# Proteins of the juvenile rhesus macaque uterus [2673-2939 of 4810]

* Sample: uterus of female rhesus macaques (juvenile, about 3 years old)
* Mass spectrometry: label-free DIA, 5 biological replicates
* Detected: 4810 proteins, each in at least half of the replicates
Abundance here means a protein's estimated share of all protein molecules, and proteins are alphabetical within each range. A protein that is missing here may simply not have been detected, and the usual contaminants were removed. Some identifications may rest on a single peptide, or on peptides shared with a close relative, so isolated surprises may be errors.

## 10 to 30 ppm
* A0A0H4LVG0 Immunglobulin light chain variable region
* A0A1D5Q1X9
* A0A1D5Q539
* A0A1D5Q851
* A0A1D5Q8U3
* A0A1D5Q8Z6
* A0A1D5Q950
* A0A1D5QAC7
* A0A1D5QAY6
* A0A1D5QMK7
* A0A1D5R216
* A0A1D5R483
* A0A1D5R848
* ACSS1 Acetyl-coenzyme A synthetase
* AFDN Afadin
* ARIH1 E3 ubiquitin-protein ligase ARIH1
* ARMCX1 Armadillo repeat containing X-linked 1
* ARSB Arylsulfatase B
* ATP1B3 Sodium/potassium-transporting ATPase subunit beta
* C12orf23 Transmembrane protein 263
* CAB39 Calcium-binding protein 39
* CAPRIN1 Caprin-1 isoform 2
* CC2D1A Coiled-coil and C2 domain-containing protein 1A
* CD2BP2 CD2 cytoplasmic tail binding protein 2
* CLPP ATP-dependent Clp protease proteolytic subunit
* CNOT1 CCR4-NOT transcription complex subunit 1
* COPS3 COP9 signalosome complex subunit 3
* CSK Tyrosine-protein kinase
* DCHS1 Protocadherin-16
* DGKA Diacylglycerol kinase
* DHRS7 Dehydrogenase/reductase 7
* DNAJC9 DnaJ homolog subfamily C member 9
* DPH5 diphthine methyl ester synthase
* DPM1 Dolichol-phosphate mannosyltransferase subunit 1
* DRG1 Developmentally-regulated GTP-binding protein 1
* DUT Deoxyuridine 5'-triphosphate nucleotidohydrolase
* EGK_00374 Hydroxymethylglutaryl-CoA lyase, mitochondrial
* EGK_03210 Arylsulfatase A
* EGK_06328 Tetraspanin
* EGK_21338 Ig-like domain-containing protein
* EMILIN2 EMILIN-2
* ERICH4 2-oxoisovalerate dehydrogenase subunit alpha
* EXOSC6 Exosome complex component MTR3
* F6QXH9
* F6V343
* F7ALL1
* FAM107B Family with sequence similarity 107 member B
* FNBP1 Formin binding protein 1
* G3BP2 Ras GTPase-activating protein-binding protein 2
* G7NA88
* GLG1 Golgi apparatus protein 1
* GNG10 Guanine nucleotide-binding protein subunit gamma
* GPD2 Glycerol-3-phosphate dehydrogenase
* HDDC2 HD domain containing 2
* IDE Insulin-degrading enzyme
* ITPK1 Inositol-tetrakisphosphate 1-kinase
* LAMA2 Laminin subunit alpha-2
* LYRM4 LYR motif-containing protein 4 isoform 1
* MAMDC2 MAM domain-containing protein 2
* MARC2 Mitochondrial amidoxime reducing component 2
* MECR Enoyl-[acyl-carrier-protein] reductase, mitochondrial
* MFF Mitochondrial fission factor
* MSH6 DNA mismatch repair protein
* MTX2 Metaxin-2
* ND3 NADH-ubiquinone oxidoreductase chain 3
* NECTIN2 Nectin cell adhesion molecule 2
* NUDT15 Nucleotide triphosphate diphosphatase NUDT15
* PCYT2 ethanolamine-phosphate cytidylyltransferase
* PHLDB1 Pleckstrin homology-like domain family B member 1
* PLVAP Plasmalemma vesicle associated protein
* PMM2 Phosphomannomutase
* PNPO Pyridoxine-5'-phosphate oxidase
* PPOX Protoporphyrinogen oxidase
* PRKRA Interferon-inducible double-stranded RNA-dependent protein kinase activator A
* PRPF40A Pre-mRNA-processing factor 40 homolog A
* PSMD3 26S proteasome non-ATPase regulatory subunit 3
* PTP4A2 protein-tyrosine-phosphatase
* Q6IUG3 glyceraldehyde-3-phosphate dehydrogenase (phosphorylating)
* RAD50 DNA repair protein RAD50
* RBPJ Recombining binding protein suppressor of hairless
* RRP9 U3 small nucleolar RNA-interacting protein 2
* SACM1L Phosphatidylinositol-3-phosphatase SAC1
* SEH1L Nucleoporin SEH1
* SERPINA6 Corticosteroid-binding globulin
* SFXN1 Sidoreflexin
* SLC16A1 Monocarboxylate transporter 1
* SRP72 Signal recognition particle 72
* Srpx2 Sushi repeat-containing protein SRPX2
* STARD10 StAR related lipid transfer domain containing 10
* STAT3 Signal transducer and activator of transcription
* STON1 Stonin-1
* STRIP1 Striatin-interacting protein 1
* SUN1 SUN domain-containing protein 1 isoform a
* SUPT4H1 Transcription elongation factor SPT4
* TBCC Tubulin-specific chaperone C
* TJP2 Tight junction protein 2
* TSG101 Tumor susceptibility 101
* UBAC1 UBA domain containing 1
* UBAP2L Ubiquitin associated protein 2 like
* UBE2L6 E2 ubiquitin-conjugating enzyme
* UBE2R2 E2 ubiquitin-conjugating enzyme
* WDR83OS Alpha-mannosidase

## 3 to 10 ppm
* A0A1D5Q2L9
* A0A1D5Q6T1
* A0A1D5QAG2
* A0A1D5QFL2
* A0A1D5QKM8
* A0A1D5QL47
* A0A1D5QQA0
* A0A1D5QTB6
* A0A1D5QUF7
* A0A1D5QVI4
* A0A1D5QYT5
* A0A1D5R0N2
* A0A1D5R4I9
* A0A1D5RAY5
* A0A1D5RCC5
* A0A1D5RFA2
* A0A1D5RGR6
* A0A1D5RJS4
* ACAP2 Arf-GAP with coiled-coil, ANK repeat and PH domain-containing protein
* ADGRA2 Adhesion G protein-coupled receptor A2
* ADGRE5 Adhesion G protein-coupled receptor E5
* ADIPOQ Adiponectin, C1Q and collagen domain containing
* ALDH3A1 Aldehyde dehydrogenase
* AP1M1 AP-1 complex subunit mu-1
* APOBEC3C DNA dC->dU-editing enzyme APOBEC-3G
* ARHGEF17 Rho guanine nucleotide exchange factor 17
* ARL15 ADP-ribosylation factor-like protein 15
* BPGM Phosphoglycerate mutase
* C11H12orf57 Protein C10
* C9orf86 Rab-like protein 6
* CASC4 Protein GOLM2
* CASK Peripheral plasma membrane protein CASK
* CCDC50 Coiled-coil domain containing 50
* CD276 CD276 antigen
* CDC42EP4 CDC42 effector protein 4
* CHD4 Chromodomain-helicase-DNA-binding protein 4
* CLIC2 Chloride intracellular channel protein 2
* COASY Bifunctional coenzyme A synthase
* COL28A1 Collagen alpha-1(XXVIII) chain
* COQ6 Ubiquinone biosynthesis monooxygenase COQ6, mitochondrial
* CORO7 Coronin
* CSDE1 Cold shock domain-containing protein E1
* CTSA Carboxypeptidase
* CYP27A1 Cytochrome P450 family 27 subfamily A member 1
* CYRIB CYFIP related Rac1 interactor B
* DHRS11 Dehydrogenase/reductase SDR family member 11
* DNAJA1 DnaJ homolog subfamily A member 1
* DNAJC19 Mitochondrial import inner membrane translocase subunit TIM14
* DOCK9 Dedicator of cytokinesis 9
* ECI2 Delta(3)-Delta(2)-enoyl-CoA isomerase
* EDC4 Enhancer of mRNA-decapping protein 4
* EEF1AKMT1 EEF1A lysine methyltransferase 1
* EEF1E1 Eukaryotic translation elongation factor 1 epsilon-1
* EGK_02313 Double-stranded RNA-binding protein Staufen homolog 1
* EGK_02392 Junctophilin-2
* EGK_02521 GDP-fucose protein O-fucosyltransferase 1
* EGK_02838 Ig-like domain-containing protein
* EGK_06335 Very-long-chain 3-oxoacyl-CoA reductase
* EGK_06629 Nuclear pore complex protein Nup98-Nup96
* EGK_06975 Vacuolar protein sorting-associated protein 11 homolog
* EGK_06982 NLR family member X1
* EGK_09713 Asparagine--tRNA ligase, cytoplasmic
* EGK_10180 Deoxyribonuclease-2-alpha
* EGK_11721 LIM domain-containing protein 1
* EGK_15226 Synaptojanin-2
* EGK_16782 Lysyl oxidase homolog
* EGK_18995 Armadillo repeat-containing protein 1
* EGK_21273 Ig-like domain-containing protein
* EPHB1 Ephrin type-B receptor 1
* EPM2A EPM2A glucan phosphatase, laforin
* EPS15L1 Epidermal growth factor receptor substrate 15-like 1
* ERO1A ERO1-like protein alpha
* F6R8Q0
* F6T360
* F6T381
* F6WIE8
* F7AS16
* F7AS65
* F7B2W8
* F7DT48
* F7GSM0
* F7GZA6
* F7HKR1
* F7HRG6
* FHL5 Four and a half LIM domains protein 5
* FIP1L1 Pre-mRNA 3'-end-processing factor FIP1
* FRG1 Protein FRG1
* G7NGU1
* GBP6 Guanylate binding protein family member 6
* GGACT Gamma-glutamylaminecyclotransferase
* GGCT Gamma-glutamylcyclotransferase
* GGT5 Glutathione hydrolase 5 proenzyme
* GPHN Gephyrin
* GUCY1A2 Guanylate cyclase soluble subunit alpha-2
* H6PD Hexose-6-phosphate dehydrogenase/glucose 1-dehydrogenase
* HABP2 Factor VII-activating protease
* HMBS Porphobilinogen deaminase
* I2CYV6
* IGF2BP2 Insulin-like growth factor 2 mRNA-binding protein 2
* IRF3 Interferon regulatory factor 3
* LOC100430319 PZP alpha-2-macroglobulin like
* LOC714514 Complement C3
* LRG1 Leucine rich alpha-2-glycoprotein 1
* LRRC57 Leucine-rich repeat-containing protein 57
* MAP2K2 Dual specificity mitogen-activated protein kinase kinase 2
* ME2 Malic enzyme
* MEIS1 Homeobox protein Meis1
* MRPL13 Large ribosomal subunit protein uL13m
* MRPL17 Large ribosomal subunit protein bL17m
* MRPL39 Large ribosomal subunit protein mL39
* MTCH1 Mitochondrial carrier homolog 1
* NAT10 RNA cytidine acetyltransferase
* NDUFA12 NADH dehydrogenase [ubiquinone] 1 alpha subcomplex subunit 12
* NDUFB3 NADH dehydrogenase [ubiquinone] 1 beta subcomplex subunit 3
* NFKB1 Nuclear factor NF-kappa-B p105 subunit
* NIF3L1 NIF3-like protein 1
* NQO1 NAD(P)H dehydrogenase [quinone] 1
* NT5C2 Cytosolic purine 5'-nucleotidase
* NUBP1 Cytosolic Fe-S cluster assembly factor NUBP1
* NUP155 Nuclear pore complex protein Nup155
* OARD1 ADP-ribose glycohydrolase OARD1
* PCCA Propionyl-CoA carboxylase alpha chain, mitochondrial
* PDS5B PDS5 cohesin associated factor B
* PDXP Chronophin
* PFDN1 Prefoldin subunit 1
* PGGT1B Geranylgeranyl transferase type-1 subunit beta
* PLEKHG3 Pleckstrin homology and RhoGEF domain containing G3
* POLR2D DNA-directed RNA polymerase II subunit RPB4
* PPIE Peptidyl-prolyl cis-trans isomerase E
* PPM1G protein-serine/threonine phosphatase
* PRKD2 Serine/threonine-protein kinase
* PRKG1 cGMP-dependent protein kinase
* PROC Vitamin K-dependent protein C
* PSME3 Proteasome activator complex subunit 3
* PTGES2 Prostaglandin E synthase 2
* PTRHD1 peptidyl-tRNA hydrolase
* RAB4A Ras-related protein Rab-4
* RANBP3 Ran-binding protein 3
* RP2 Protein XRP2
* RPS6KA3 Ribosomal protein S6 kinase
* SCAF8 SR-related CTD associated factor 8
* SF3B5 Splicing factor 3B subunit 5
* SIN3A Paired amphipathic helix protein Sin3a
* SLAIN2 SLAIN motif family member 2
* SLC66A3 Solute carrier family 66 member 3
* SNCG Gamma-synuclein
* SNRPB2 Small nuclear ribonucleoprotein polypeptide B2
* SPAG9 C-Jun-amino-terminal kinase-interacting protein 4
* STK4 Serine/threonine-protein kinase 4
* STXBP3 Syntaxin binding protein 3
* TBL1X Transducin beta like 1 X-linked
* THOC6 THO complex subunit 6
* TLE1 TLE family member 1, transcriptional corepressor
* TM9SF4 Transmembrane 9 superfamily member
* TMX3 Protein disulfide-isomerase TMX3
* TOMM5 Mitochondrial import receptor subunit TOM5 homolog isoform 1
* TTC15 Trafficking protein particle complex subunit 12
* UBE2A E2 ubiquitin-conjugating enzyme
* UCHL5 ubiquitinyl hydrolase 1
* UROD Uroporphyrinogen decarboxylase
* USP9X ubiquitinyl hydrolase 1
* VPS13C Vacuolar protein sorting 13 homolog C
* VWA2 von Willebrand factor A domain-containing protein 2
* YTHDF3 YTH domain-containing family protein
* ZFYVE21 Zinc finger FYVE-type containing 21